TLK1 (Tousled like kinase 1), Sus scrofa [F1S1U4]

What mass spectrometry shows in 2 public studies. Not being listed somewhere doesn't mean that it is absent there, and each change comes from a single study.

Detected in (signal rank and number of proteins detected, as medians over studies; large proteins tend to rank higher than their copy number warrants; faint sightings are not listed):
* stomach pylorus: #2100 of 3000 (1 study)
* jejunum: #2300 of 3500 (1 study)
* pancreatic ductal organoids: #5400 of 8300 (1 study)